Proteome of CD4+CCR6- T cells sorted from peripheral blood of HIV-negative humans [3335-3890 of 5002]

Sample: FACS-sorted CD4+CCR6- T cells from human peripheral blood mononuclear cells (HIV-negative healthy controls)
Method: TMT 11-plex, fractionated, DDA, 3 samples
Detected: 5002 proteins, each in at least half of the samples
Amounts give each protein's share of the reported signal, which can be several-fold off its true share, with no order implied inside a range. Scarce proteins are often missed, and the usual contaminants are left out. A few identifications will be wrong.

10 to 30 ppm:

AARSD1
AATF
ABI3BP
ABRAXAS1
ABT1
ACOT1
ACTN3
ADAMTS13
AFG2A
AFP
AGPAT3
AKR1B10
ALG12
ALKBH5
AMDHD2
AOC3
AP1S1
APOA4
ARFGEF2
ARID4B
ARMH3
ASF1A
ASNS
ASPSCR1
ATG16L1
ATG7
ATP11B
ATP2B1
AZGP1
B4GAT1
BAG1
BAG3
BASP1
BAZ1A
BBX
BCL2
BCL2L13
BCL7C
BCS1L
BECN1
BET1
BID
BIRC6
BNIP1
BORCS6
BORCS7
BORCS8
BPHL
BPTF
BRD1
BTN3A1
BZW2
C1QTNF3
C4A
C8A
CACTIN
CAP2
CARD19
CASP10
CBX6
CCDC43
CCDC59
CCDC6
CCDC88C
CCNK
CCZ1B
CD27
CD38
CD58
CDC26
CDK13
CDK9
CDS2
CENPV
CEP250
CEP43
CEP57
CERT1
CFD
CHCHD4
CHGA
CHLSN
CHMP2B
CHMP3
CHP1
CIAO2A
CIB1
CLU
CMBL
CNOT2
CNOT6L
COA4
COL10A1
COMMD1
COMMD3
COMMD5
COMMD8
COPS7A
COQ9
COX17
COX19
CPQ
CREBBP
CTDSP1
CUSTOS
CWC22
CWC27
CYTH4
DAP3
DAPK3
DAXX
DDX19A
DDX19B
DDX52
DDX54
DERL1
DHFR
DHX37
DHX8
DMTN
DOK1
DPM3
ECM1
EEIG1
EGLN1
EIF1AD
EIF4E2
ELMOD2
ELP6
EMB
EMC2
EMG1
ENPP2
EPB41L2
ERCC3
ERG28
ERLEC1
EXOC1
EXOC8
EXOSC3
EXT2
F11
FAH
FAM32A
FBXO4
FCHO1
FCHSD1
FGR
FNBP4
FSTL1
FXN
GALK2
GALNT1
GATD1
GC
GHDC
GID8
GK
GLIPR1
GLTP
GNE
GNL3L
GNPDA2
GNPNAT1
GOLGA2
GOSR1
GOSR2
GPA33
GPAA1
GPD1
GPKOW
GPR89A
GRN
GRSF1
GSK3B
GSTA3
GSTA5
GSTM1
GTF2E2
GTF3A
GTPBP3
H2AC21
H2AX
H2BC26
HDAC3
HIKESHI
HLA-DRB1
HLA-H
HMCES
HPSE
HSDL1
HSP90AB4P
ICAM2
IDUA
IFI30
IGFALS
IGFBP3
IGHG2
IKBKE
IL4I1
IL6ST
ILVBL
IMP3
INIP
INPP4B
INPP5B
INPP5K
INTS12
INTS2
INTS4
INTS9
IRF2
ISOC2
ITCH
ITGA2
ITGA5
ITPR3
JMJD6
JMJD7
KCTD12
KDM1A
KLC4
KLHL22
KMT2A
KPNA1
KPNA4
KRTDAP
KYNU
L2HGDH
LACTB2
LARP4B
LARS2
LAT
LCMT1
LDB1
LECT2
LETMD1
LGALS8
LIME1
LRRFIP2
LRWD1
LSG1
LSM12
LTBP4
LTF
LUC7L
LZTFL1
MACROD1
MACROH2A2
MAK16
MAN2A1
MAP2K6
MARCKSL1
MAZ
MBD3
MBP
MCRS1
MCU
MDM1
MED1
MED17
MEMO1
METTL13
MFF
MFSD10
MGAT2
MIDEAS
MINK1
MIPEP
MKRN2
MLKL
MLST8
MMP2
MMTAG2
MOCS3
MPC2
MPHOSPH6
MPRIP
MPV17
MRPL19
MRPL32
MRPL45
MRPL48
MRPL58
MRPS12
MRPS16
MRPS2
MRPS27
MSH3
MSL3
MT-ND1
MT-ND5
MTHFS
MTMR12
MYO5A
N4BP1
NAA16
NAA25
NACC1
NADSYN1
NBEA
NCALD
NCEH1
NCF1B
NCK2
NCOA7
NDE1
NDUFA3
NDUFAF3
NEMF
NFATC3
NFKBIB
NFRKB
NFYA
NISCH
NLE1
NLRC3
NMD3
NMRAL1
NMRK1
NOC3L
NOC4L
NOL10
NOP9
NPC1
NPTN
NR3C1
NRP2
NSUN5
NUDT1
NUDT4
ODF2
OIT3
ORC2
OSBPL3
OSBPL9
OTUD4
PAIP1
PAM16
PAXBP1
PCM1
PCYOX1L
PDE6D
PDPK1
PDRG1
PDXDC1
PEX14
PHC3
PHF11
PHF2
PHKA2
PI4KA
PIGK
PLBD1
PLCD1
PLP2
PLXDC2
PNO1
PNPO
POLB
POLR1A
POLR2D
POLR2I
POLR2K
POP1
PPAN
PPOX
PPP1R11
PPP1R14B
PPP2R5E
PPP4C
PRG4
PRKAG1
PRRC2A
PSMB7
PSME3IP1
PSMG1
PSMG2
PTPN18
PTPN2
PTPN22
PTPN4
PTPN9
PTPRA
PTPRE
PTRH2
PTTG1IP
PUDP
PUM1
PWP1
RAB11FIP1
RAB39B
RAB5A
RAB6C
RABEP2
RABEPK
RABGGTB
RBL2
RBM15B
RBM33
RBM4
RCN2
REL
REXO4
RFK
RFLNB
RGS3
RIDA
RIN3
RNF2
RNF214
RPL37
RPS6KA4
RPTOR
RRP1
RRP8
RSRC2
RUNX3
RWDD4
RXRB
SATB1
SBNO1
SCAMP3
SCARB2
SDAD1
SDCBP
SDE2
SDF2L1
SDR39U1
SELENOM
SELP
SENP7
SETDB1
SETX
SH2D3C
SHOC2
SHPK
SIRPG
SLAMF6
SLC25A4
SLC25A46
SMAD2
SMAD4
SMARCC1
SMARCD1
SMC2
SNAPIN
SNCA
SNF8
SNIP1
SNTB2
SOS1
SP140
SP4
SPAST
SPG7
SPIN1
SPTLC1
SQSTM1
SRPK2
SSNA1
STAM
STIM2
STK38L
STX11
STX17
SUDS3
SULT1E1
SUMO4
SUN1
SURF1
SYNGR2
SYNJ1
TAF4
TAF5
TAGLN
TAMM41
TANGO2
TAPBPL
TARS2
TBC1D9B
TCF20
TEX264
TG
TGFB1I1
THOC7
TIMM10B
TIMM23B
TMEM126A
TMEM214
TMEM263
TMF1
TMLHE
TNC
TNXB
TOMM20
TOR1AIP2
TRABD
TRAFD1
TRAPPC2
TRAPPC4
TRAPPC5
TRNAU1AP
TSR1
TST
TTC38
TTC9
TTC9C
TUBGCP2
TWF1
UBE2D2
UBE2G1
UBE2G2
UBE4B
UBFD1
UBP1
UBQLN4
UPF3B
URM1
USE1
USF1
USP8
UTP15
UTP25
UTP6
VIPAS39
VPS25
VPS35L
VPS37A
VPS39
VPS50
VPS53
VPS8
VRK3
VTN
VWA5A
WARS2
WBP2
WDR11
WDR26
XPO4
XRCC4
YTHDF3
ZC3H12D
ZC3H13
ZFAND1
ZFX
ZGPAT
ZNF24
ZNF326
ZNF512B
ZNF622
ZNF706
ZNF800
ZW10
ZZZ3